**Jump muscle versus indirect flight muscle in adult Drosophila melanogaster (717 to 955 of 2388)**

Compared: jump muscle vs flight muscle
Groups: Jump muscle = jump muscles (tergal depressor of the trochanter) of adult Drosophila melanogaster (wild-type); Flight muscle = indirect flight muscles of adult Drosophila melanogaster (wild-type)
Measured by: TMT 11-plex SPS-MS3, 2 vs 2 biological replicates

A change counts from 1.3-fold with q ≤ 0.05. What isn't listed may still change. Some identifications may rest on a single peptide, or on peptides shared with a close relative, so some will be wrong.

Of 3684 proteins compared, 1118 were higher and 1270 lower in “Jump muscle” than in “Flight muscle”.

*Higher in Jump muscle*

| gene | description | fold | replicates agreeing | q |
| --- | --- | --- | --- | --- |
| LUBEL | E3 ubiquitin-protein ligase lubel | 2.2x | 2/2 | 0.0002 |
| A0A1B2AJ49 | GEO08606p1 | 2.2x | 2/2 | 0.006 |
| tsu-RA | RNA-binding protein 8A | 2.2x | 2/2 | 0.0003 |
| Dmel\CG3702 | LP05054p | 2.2x | 2/2 | 0.0004 |
| RyR | Ryanodine receptor, isoform F | 2.2x | 2/2 | 0.0006 |
| stv | Starvin, isoform F | 2.2x | 2/2 | 0.0003 |
| Vinc | Vinculin, isoform B | 2.2x | 2/2 | 0.0003 |
| Fer1HCH | Ferritin heavy chain | 2.2x | 2/2 | 0.004 |
| CG17822 | FI03704p | 2.1x | 2/2 | 0.0002 |
| Gtp-bp-RA | FI05231p | 2.1x | 2/2 | 0.0004 |
| Tmem43 | Transmembrane protein 43 homolog | 2.1x | 2/2 | 0.001 |
| A0A1B2AIV9 | GEO09472p1 | 2.1x | 2/2 | 0.002 |
| Irbp | Inverted repeat-binding protein | 2.1x | 2/2 | 0.002 |
| regucalcin | Regucalcin homologue | 2.1x | 2/2 | 0.0005 |
| ORY | Occludin-like protein | 2.1x | 2/2 | 0.001 |
| Ciz1 | Ciz1 zinc finger protein, isoform A | 2.1x | 2/2 | 0.0003 |
| e(r) | Protein enhancer of rudimentary | 2.1x | 2/2 | 0.002 |
| Dmel\CG3436 | U5 small nuclear ribonucleoprotein 40 kDa protein | 2.1x | 2/2 | 0.001 |
| A0A1B2AJ59 | GEO10156p1 | 2.1x | 2/2 | 0.0004 |
| Acp65Aa | Cuticle protein ACP65A | 2.1x | 2/2 | 0.0004 |
| Eps-15 | Epidermal growth factor receptor pathway substrate clone 15, isoform C | 2.1x | 2/2 | 0.01 |
| RtGEF | GH28580p | 2.1x | 2/2 | 0.001 |
| RluA-1 | Pseudouridylate synthase RPUSD2 | 2.1x | 2/2 | 0.001 |
| Moca-cyp | Peptidylprolyl cis-trans isomerase | 2.1x | 2/2 | 0.0002 |
| Gcat | RE16411p | 2.1x | 2/2 | 0.0005 |
| CG15066 | IM23 | 2.1x | 2/2 | 0.006 |
| Not3 | CCR4-NOT transcription complex subunit 3, isoform A | 2.1x | 2/2 | 0.005 |
| jdp-RB | J domain-containing protein | 2.1x | 2/2 | 0.0007 |
| Dmel\CG13124 | GH06222p | 2.1x | 2/2 | 0.002 |
| CG1732 | RH54107p | 2.1x | 2/2 | 0.005 |
| pol | Pol protein | 2.1x | 2/2 | 0.0005 |
| Dmel\CG14964 | Myomesin and myosin binding protein | 2.1x | 2/2 | 0.0007 |
| Pzl | Piezo-type mechanosensitive ion channel component | 2.1x | 2/2 | 0.002 |
| ex | Expanded, isoform B | 2.1x | 2/2 | 0.001 |
| alpha-Man-IIa | Alpha-mannosidase | 2.1x | 2/2 | 0.002 |
| A0A1B2AJ76 | GEO08422p1 | 2.1x | 2/2 | 0.02 |
| Duox-RB | NAD(P)H oxidase (H2O2-forming) | 2.1x | 2/2 | 0.008 |
| Dmel\CG4972 | Nicalin | 2.1x | 2/2 | 0.0004 |
| Zasp66 | Z band alternatively spliced PDZ-motif protein 66, isoform M | 2.1x | 2/2 | 0.0009 |
| CYLD | Cylindromatosis, isoform B | 2.1x | 2/2 | 0.0005 |
| CC4 | Uncharacterized protein, isoform B | 2.1x | 2/2 | 0.0004 |
| BcDNA:RE18604 | Uncharacterized protein, isoform J | 2.1x | 2/2 | 0.0002 |
| Dmel\CG12393 | Inositol phosphatase interacting protein, isoform A | 2.1x | 2/2 | 0.006 |
| CG33097 | Uncharacterized protein, isoform C | 2.1x | 2/2 | 0.0005 |
| SelT | Uncharacterized protein, isoform B | 2.1x | 2/2 | 0.001 |
| Dmel\CG10799 | IP16508p | 2x | 2/2 | 0.0005 |
| twr | Signal peptidase complex catalytic subunit SEC11 | 2x | 2/2 | 0.001 |
| Hrd3 | HMG-coA reductase degradation 3, isoform A | 2x | 2/2 | 0.001 |
| Q1RL16 | IP16423p | 2x | 2/2 | 0.0008 |
| CG6554 | type I protein arginine methyltransferase | 2x | 2/2 | 0.008 |
| hts | Hu li tai shao, isoform O | 2x | 2/2 | 0.0003 |
| CG5888-RA | RT10185p | 2x | 2/2 | 0.006 |
| Ndg | Nidogen | 2x | 2/2 | 0.0002 |
| Ahcy | Adenosylhomocysteinase | 2x | 2/2 | 0.0004 |
| Patronin | Patronin, isoform K | 2x | 2/2 | 0.003 |
| Dmel\CG5726 | RE28271p | 2x | 2/2 | 0.002 |
| CT27394 | GEO08256p1 | 2x | 2/2 | 0.0004 |
| Crtc | CREB-regulated transcription coactivator, isoform A | 2x | 2/2 | 0.003 |
| His1:CG33807 | Histone H1 | 2x | 2/2 | 0.0005 |
| CG13495-RA | Gustatory receptor | 2x | 2/2 | 0.001 |
| Dmel\CG5510 | RE50040p | 2x | 2/2 | 0.0006 |
| NimB2 | HL01444p | 2x | 2/2 | 0.0003 |
| CG17837 | GH12395p | 2x | 2/2 | 0.005 |
| cg1316 | RE70333p | 2x | 2/2 | 0.001 |
| Dmel\CG4306 | Gamma-glutamylcyclotransferase | 2x | 2/2 | 0.0006 |
| Rbpn-5 | LD23155p | 2x | 2/2 | 0.04 |
| Eip63F-1 | Ecdysone-induced protein 63F 1, isoform C | 2x | 2/2 | 0.006 |
| Upf3 | FI21285p1 | 2x | 2/2 | 0.008 |
| 10737 | Uncharacterized protein, isoform O | 2x | 2/2 | 0.0007 |
| Gbp2 | GH14572p | 2x | 2/2 | 0.0008 |
| Sat | SD13446p | 2x | 2/2 | 0.0007 |
| snRNP-U1-70K | Small ribonucleoprotein particle U1 subunit 70K, isoform C | 2x | 2/2 | 0.0005 |
| Atg9 | Autophagy-related protein 9 | 2x | 2/2 | 0.002 |
| CG10737 | GM13116p | 2x | 2/2 | 0.0007 |
| Q6NNE3 | RH35841p | 2x | 2/2 | 0.0003 |
| Ugt317A1 | RE07815p | 2x | 2/2 | 0.002 |
| Bin1 | Histone deacetylase complex subunit SAP18 | 2x | 2/2 | 0.0007 |
| sm | RE74969p | 2x | 2/2 | 0.0004 |
| Q29QJ2 | IP05065p | 2x | 2/2 | 0.001 |
| Trpm | Transient receptor potential cation channel, subfamily M, isoform J | 2x | 2/2 | 0.0008 |
| Drsl4 | Dro4 protein | 2x | 2/2 | 0.002 |
| Pep | Protein on ecdysone puffs, isoform D | 2x | 2/2 | 0.0002 |
| SP6 |  | 2x | 2/2 | 0.005 |
| Menl-1 | Malic enzyme | 2x | 2/2 | 0.002 |
| Cdc37 | Hsp90 co-chaperone Cdc37 | 2x | 2/2 | 0.0007 |
| BEST:CK00246 | Novel acetylcholine receptor chaperone | 2x | 2/2 | 0.001 |
| schlank | LD18904p | 2x | 2/2 | 0.001 |
| Dmel\CG8397 | ER membrane protein complex subunit 7 | 2x | 2/2 | 0.001 |
| Ir7a | Ionotropic receptor 7a | 2x | 2/2 | 0.003 |
| eEF1beta | Eukaryotic translation elongation factor 1 beta, isoform C | 2x | 2/2 | 0.0007 |
| l(2)k04810 | lysozyme | 2x | 2/2 | 0.0009 |
| Ak1 | Adenylate kinase 1 | 2x | 2/2 | 0.002 |
| caz | Cabeza, isoform D | 2x | 2/2 | 0.0005 |
| Ref1 | LD24793p | 2x | 2/2 | 0.0003 |
| GluRIB | Ionotropic glutamate receptor subunit IB | 2x | 2/2 | 0.003 |
| Arpc1 | Actin-related protein 2/3 complex subunit | 2x | 2/2 | 0.0007 |
| D1 | D1 chromosomal protein, isoform C | 2x | 2/2 | 0.0005 |
| jim | SD14927p | 2x | 2/2 | 0.001 |
| Dmel\CG7781 | GEO08076p1 | 2x | 2/2 | 0.0009 |
| unc80 | Uncoordinated 80, isoform E | 2x | 2/2 | 0.003 |
| tefu | Telomere fusion | 2x | 2/2 | 0.005 |
| Dmel\CG1890 | Tubulin-specific chaperone A | 2x | 2/2 | 0.0004 |
| Tbh | Tyramine beta hydroxylase, isoform C | 2x | 2/2 | 0.002 |
| Klp31E | Kinesin-like protein | 2x | 2/2 | 0.001 |
| HIPP1 | HP1 and insulator partner protein 1, isoform B | 2x | 2/2 | 0.003 |
| Dmel\CG16713 | RH15675p | 2x | 2/2 | 0.0007 |
| Rnf11 | GEO07743p1 | 2x | 2/2 | 0.009 |
| Dmel\CG17816 | Nuclear protein MDM1 | 1.9x | 2/2 | 0.0003 |
| Dmel\CG18178 | GH03795p | 1.9x | 2/2 | 0.008 |
| Tsp96F | Tetraspanin | 1.9x | 2/2 | 0.002 |
| Ppn-RC | GH25513p | 1.9x | 2/2 | 0.0004 |
| E0R971 | MIP26751p | 1.9x | 2/2 | 0.01 |
| Cg17746 | protein-serine/threonine phosphatase | 1.9x | 2/2 | 0.0009 |
| vari | Varicose, isoform C | 1.9x | 2/2 | 0.0003 |
| Otud6 | ubiquitinyl hydrolase 1 | 1.9x | 2/2 | 0.0008 |
| Dmel\CG8586 | Phenoloxidase-activating factor 2 | 1.9x | 2/2 | 0.0003 |
| Smyd5 | Protein-lysine N-trimethyltransferase SMYD5 | 1.9x | 2/2 | 0.003 |
| Nepl21 | Neprilysin-like 21 | 1.9x | 2/2 | 0.001 |
| TM9SF3 | Transmembrane 9 superfamily member | 1.9x | 2/2 | 0.005 |
| Daxx | Daxx-like protein | 1.9x | 2/2 | 0.003 |

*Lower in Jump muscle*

| symbol | protein name | fold | replicates agreeing | q |
| --- | --- | --- | --- | --- |
| Yif1 | Protein YIF1 | 4.9x | 2/2 | 0.0001 |
| Ugt37A3 | UDP-glycosyltransferase family 37 member A3 | 4.9x | 2/2 | 7e-05 |
| Tom7 | Mitochondrial import receptor subunit TOM7 homolog | 4.9x | 2/2 | 7e-05 |
| Dmel\CG32195 | Uncharacterized protein, isoform A | 4.9x | 2/2 | 0.0003 |
| Dmel\CG13601 | Uncharacterized protein, isoform B | 4.9x | 2/2 | 7e-05 |
| Hmbs | hydroxymethylbilane synthase | 4.8x | 2/2 | 9e-05 |
| Sqor | Sulfide:quinone oxidoreductase, mitochondrial | 4.8x | 2/2 | 8e-05 |
| Dmel\CG33170 | IP15859p | 4.8x | 2/2 | 7e-05 |
| Cyt-c-p | Cytochrome c proximal, isoform B | 4.8x | 2/2 | 6e-05 |
| Twdlbeta | Tweedlebeta | 4.8x | 2/2 | 0.002 |
| Dmel\CG2076 | RH72958p | 4.8x | 2/2 | 0.0003 |
| c12.2 | C12.2, isoform A | 4.8x | 2/2 | 9e-05 |
| CG2059 | sn-1-specific diacylglycerol lipase ABHD11 | 4.8x | 2/2 | 7e-05 |
| Dmel\CG34150 | Complex III assembly factor LYRM7 | 4.7x | 2/2 | 7e-05 |
| mRpS28 | RH13070p | 4.7x | 2/2 | 0.0001 |
| anon-WO0140519.48 | 10 kDa heat shock protein, mitochondrial | 4.7x | 2/2 | 8e-05 |
| Tom20 | LD34461p | 4.7x | 2/2 | 7e-05 |
| Dmel\CG8298 | glycerol kinase | 4.7x | 2/2 | 0.0002 |
| CG33649-RA | Glutamyl-tRNA(Gln) amidotransferase subunit C, mitochondrial | 4.7x | 2/2 | 0.0003 |
| Q8MSE0 | GM32035p | 4.7x | 2/2 | 7e-05 |
| Pisd | Phosphatidylserine decarboxylase proenzyme, mitochondrial | 4.7x | 2/2 | 6e-05 |
| Trap1 | Heat shock protein 75 kDa, mitochondrial | 4.6x | 2/2 | 0.0003 |
| Ppox | Protoporphyrinogen oxidase | 4.6x | 2/2 | 6e-05 |
| ATP8 | ATPase 8 | 4.6x | 2/2 | 0.0002 |
| CRAT | Carnitine O-Acetyl-Transferase, isoform B | 4.6x | 2/2 | 6e-05 |
| Ttc7 | Lethal (2) k14710, isoform B | 4.6x | 2/2 | 0.009 |
| Dmel\CG4884 | MIP05919p | 4.6x | 2/2 | 7e-05 |
| mRpS33 | Small ribosomal subunit protein mS33 | 4.5x | 2/2 | 7e-05 |
| Stoml2 | SD03319p | 4.5x | 2/2 | 6e-05 |
| Q29QH7 | IP03587p | 4.5x | 2/2 | 7e-05 |
| cysu | Curly Su | 4.5x | 2/2 | 0.05 |
| Dmel\CG9360 | RH17287p | 4.5x | 2/2 | 6e-05 |
| COX8 | Cytochrome c oxidase subunit 8, isoform A | 4.5x | 2/2 | 0.0005 |
| mRpL14 | EG:BACH48C10.6 protein | 4.4x | 2/2 | 0.0002 |
| Dmel\CG6938 | Anoctamin | 4.4x | 2/2 | 0.009 |
| BcDNA:RH19933 | Uncharacterized protein, isoform M | 4.4x | 2/2 | 6e-05 |
| Chchd3 | Coiled-coil-helix-coiled-coil-helix domain containing 3 | 4.4x | 2/2 | 6e-05 |
| Got2 | Aspartate aminotransferase | 4.4x | 2/2 | 6e-05 |
| Mtch | LD43650p | 4.4x | 2/2 | 6e-05 |
| Lrpprc2 | EG:BACN32G11.3 protein | 4.4x | 2/2 | 0.0001 |
| CG9288 | COX assembly mitochondrial protein | 4.4x | 2/2 | 0.0002 |
| ProRS-m | Prolyl-tRNA synthetase, mitochondrial, isoform B | 4.4x | 2/2 | 0.0002 |
| mRpS11 | Mitochondrial ribosomal protein S11 | 4.3x | 2/2 | 6e-05 |
| A0A1B2AKZ2 | GEO08163p1 | 4.3x | 2/2 | 7e-05 |
| CG13627 | RE32656p | 4.3x | 2/2 | 9e-05 |
| Dmel\CG4377 | GH06474p | 4.3x | 2/2 | 0.002 |
| LeuRS-m | leucine--tRNA ligase | 4.3x | 2/2 | 9e-05 |
| mRpL2 | Mitochondrial ribosomal protein L2 | 4.3x | 2/2 | 0.0003 |
| Nipsnap | Nipsnap, isoform F | 4.3x | 2/2 | 9e-05 |
| POLDIP2 | GH11824p | 4.3x | 2/2 | 7e-05 |
| Dmel\CG11267 | 10 kDa heat shock protein, mitochondrial | 4.3x | 2/2 | 6e-05 |
| Mppa | Mitochondrial-processing peptidase subunit alpha | 4.3x | 2/2 | 6e-05 |
| Dmel\CG5646 | SD08189p | 4.3x | 2/2 | 0.0007 |
| Roe1-RA | GrpE protein homolog | 4.3x | 2/2 | 0.0001 |
| HDC07436 | HDC07436 | 4.3x | 2/2 | 0.0005 |
| mRpS29 | Small ribosomal subunit protein mS29 | 4.2x | 2/2 | 7e-05 |
| Dmel\CG34132 | Mitochondrial import inner membrane translocase subunit | 4.2x | 2/2 | 0.0002 |
| D.M.UKP | GEO07841p1 | 4.2x | 2/2 | 0.0001 |
| l(2)tid-RB | DnaJ homolog l(2)tid, mitochondrial | 4.2x | 2/2 | 8e-05 |
| mRpS7 | Mitochondrial ribosomal protein S7, isoform B | 4.2x | 2/2 | 0.0002 |
| ValRS-m | valine--tRNA ligase | 4.2x | 2/2 | 0.0002 |
| Gmd-RA | GDP-mannose 4,6 dehydratase | 4.2x | 2/2 | 0.002 |
| CG12895-RA | FI17302p1 | 4.2x | 2/2 | 0.0005 |
| nmd | GH08677p | 4.2x | 2/2 | 8e-05 |
| Slc25A46a | GH15472p | 4.2x | 2/2 | 0.0002 |
| Ptcd3 | Small ribosomal subunit protein mS39 | 4.2x | 2/2 | 6e-05 |
| BcDNA:RH34302 | GEO09602p1 | 4.2x | 2/2 | 0.0004 |
| mRpS22 | GH07821p | 4.1x | 2/2 | 0.0002 |
| Scox | AT19154p | 4.1x | 2/2 | 0.0001 |
| ScsbetaG | Succinate--CoA ligase | 4.1x | 2/2 | 7e-05 |
| Dmel\CG5500 | RE49565p | 4.1x | 2/2 | 0.0002 |
| Tim8 | Mitochondrial import inner membrane translocase subunit | 4.1x | 2/2 | 7e-05 |
| Dmel\CG5989 | GH26459p | 4.1x | 2/2 | 7e-05 |
| Dmel\CG11771 | LD37516p | 4.1x | 2/2 | 6e-05 |
| Cox11 | Cytochrome c oxidase assembly protein COX11, mitochondrial | 4.1x | 2/2 | 0.0002 |
| Dmel\CG42518 | Uncharacterized protein, isoform A | 4.1x | 2/2 | 0.0001 |
| Dmel\CG5131 | Mitochondrial inner membrane protease ATP23 | 4.1x | 2/2 | 9e-05 |
| Dmel\CG7632 | SD17025p | 4.1x | 2/2 | 0.0001 |
| LD24471 | LD24471p | 4.1x | 2/2 | 6e-05 |
| Dmel\CG8323 | RE38146p | 4.1x | 2/2 | 9e-05 |
| YME1L | ATP-dependent zinc metalloprotease YME1L | 4x | 2/2 | 6e-05 |
| Dmel\CG9581 | GH19483p | 4x | 2/2 | 7e-05 |
| Dmel\CG13623 | Iron-sulfur cluster assembly 2 homolog, mitochondrial | 4x | 2/2 | 0.0003 |
| Hmgs | 3-hydroxy-3-methylglutaryl coenzyme A synthase | 4x | 2/2 | 8e-05 |
| Dmel\CG1441 | Fatty acyl-CoA reductase | 4x | 2/2 | 0.0002 |
| plx | Pollux, isoform F | 4x | 2/2 | 7e-05 |
| clu | Protein clueless | 4x | 2/2 | 7e-05 |
| Dmel\CG13018 | Cytochrome c oxidase assembly factor 5 | 4x | 2/2 | 7e-05 |
| Dmel\CG4983 | GH17939p | 4x | 2/2 | 0.0006 |
| spoon | RE73736p | 4x | 2/2 | 0.003 |
| CG15653 | IP07052p | 4x | 2/2 | 9e-05 |
| Lon | Lon protease homolog, mitochondrial | 3.9x | 2/2 | 6e-05 |
| EG:132E8.3 | EG:132E8.3 protein | 3.9x | 2/2 | 7e-05 |
| Dmel\CG16700 | FI17861p1 | 3.9x | 2/2 | 0.0002 |
| Dmel\CG3420 | RE40412p | 3.9x | 2/2 | 6e-05 |
| mahe | RNA helicase | 3.9x | 2/2 | 0.0002 |
| Dmel\CG14130 | IP06473p | 3.9x | 2/2 | 0.0002 |
| DmCG33298 | Phospholipid-transporting ATPase | 3.9x | 2/2 | 0.001 |
| C7LA94 | FI05241p | 3.9x | 2/2 | 0.001 |
| NdufAF1 | Complex I intermediate-associated protein 30, mitochondrial | 3.9x | 2/2 | 9e-05 |
| CheA87a | Chemosensory protein A 87a | 3.9x | 2/2 | 0.008 |
| mRpS17 | GEO07594p1 | 3.9x | 2/2 | 0.0001 |
| Ir60e | Ionotropic receptor 60e | 3.9x | 2/2 | 0.0001 |
| A0A1B2AKF1 | GEO09347p1 | 3.9x | 2/2 | 9e-05 |
| ECSIT-RA | Evolutionarily conserved signaling intermediate in Toll pathway, mitochondrial | 3.8x | 2/2 | 0.0001 |
| Pss | Phosphatidylserine synthase | 3.8x | 2/2 | 0.0003 |
| Dmel\CG43346 | LD39232p2 | 3.8x | 2/2 | 7e-05 |
| Etf-QO | Electron transfer flavoprotein-ubiquinone oxidoreductase, isoform A | 3.8x | 2/2 | 6e-05 |
| Pak | Serine/threonine-protein kinase Pak | 3.8x | 2/2 | 0.0004 |
| A0A1B2AJH5 | GEO09655p1 | 3.8x | 2/2 | 0.0007 |
| mRpS35 | LD06441p | 3.8x | 2/2 | 9e-05 |
| Dmel\CG9029 | Uncharacterized protein, isoform A | 3.8x | 2/2 | 0.0001 |
| Ccdc58 | Protein MIX23 | 3.8x | 2/2 | 9e-05 |
| l(2)tid | Lethal (2) tumorous imaginal discs, isoform D | 3.8x | 2/2 | 8e-05 |
| Dmel\CG1275 | GH23190p | 3.7x | 2/2 | 0.0002 |
| Vps20 | Vacuolar protein sorting 20, isoform A | 3.7x | 2/2 | 0.0002 |
| Dmel\CG14231 | Probable tRNA N6-adenosine threonylcarbamoyltransferase, mitochondrial | 3.7x | 2/2 | 0.001 |
| f-cup | Flyers-cup, isoform A | 3.7x | 2/2 | 0.0007 |
| Dmel\CG10132 | GH25853p | 3.7x | 2/2 | 0.0009 |